# C07D8.6 NADP-dependent oxidoreductase domain-containing protein in Caenorhabditis elegans

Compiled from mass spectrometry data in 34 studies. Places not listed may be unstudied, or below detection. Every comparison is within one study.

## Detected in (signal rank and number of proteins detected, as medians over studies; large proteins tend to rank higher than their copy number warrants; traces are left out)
embryo: rank 110 of 1900 (1 study)
whole organism: rank 180 of 4100 (6 studies, 150 to 240)
whole animal: rank 240 of 4700 (4 studies, 120 to 840)
larva: rank 220 of 3300 (1 study)
dauer larva: rank 240 of 3100 (1 study)
gonad: rank 220 of 2500 (1 study)
whole body: rank 210 of 1800 (9 studies, middle half 180 to 230)
L4 larva: rank 260 of 1700 (1 study)
young adult: rank 360 of 3000 (4 studies, 160 to 550)
intestine: rank 340 of 2100 (1 study)
adult worm: rank 370 of 2100 (1 study)
whole body (Caenorhabditis elegans with Salmonella enterica): rank 190 of 320 (1 study)
germline: rank 320 of 720 (1 study)
whole worm: rank 480 of 1400 (1 study)

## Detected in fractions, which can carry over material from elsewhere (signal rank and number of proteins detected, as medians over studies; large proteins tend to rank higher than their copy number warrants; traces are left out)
whole-animal lysate, soluble fraction: rank 140 of 4000 (1 study)
whole animal, insoluble fraction: rank 290 of 3900 (1 study)
larva, soluble fraction: rank 190 of 790 (1 study)
whole animal, polysomes: rank 600 of 2900 (1 study)

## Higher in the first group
added Sip1 vs no added chaperone — insoluble fraction of lysate from non-synchronized hsp-17 deletion Caenorhabditis elegans heated at 37 °C — 3.9× (n=4)

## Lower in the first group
adult day 10 vs adult day 1 — single whole adult Caenorhabditis elegans worms — 1.6× (n=10)
adult day 10 vs adult day 5 — single whole adult Caenorhabditis elegans worms — 2.3× (n=10)
day 6 vs day 0, wild type — insoluble protein aggregates from Caenorhabditis elegans — 1.7× (n=3)
added Hsp16.2 vs no added chaperone — insoluble fraction of lysate from non-synchronized hsp-17 deletion Caenorhabditis elegans heated at 37 °C — 5.4× (n=4)
day 15 vs day 1 of adulthood, wild type — whole adult C. elegans worms — 2.6× (n=4)

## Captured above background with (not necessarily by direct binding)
TurboID::NPP-14 pull-down vs TurboID::PIE-1 3'UTR control — TurboID proximity-labelling pull-downs from adult Caenorhabditis elegans — 4.1× (n=3)